E3 SUMO-protein ligase RanBP2 (APZ42_031762) in Daphnia magna

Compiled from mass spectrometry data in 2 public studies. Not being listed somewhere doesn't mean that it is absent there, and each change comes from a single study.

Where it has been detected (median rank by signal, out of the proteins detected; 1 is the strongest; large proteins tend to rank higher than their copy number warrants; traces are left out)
- whole organism [rank 970 of 2300 (1 study)]
- gut [rank 1600 of 5000 (1 study)]
- whole body [rank 1800 of 4400 (1 study)]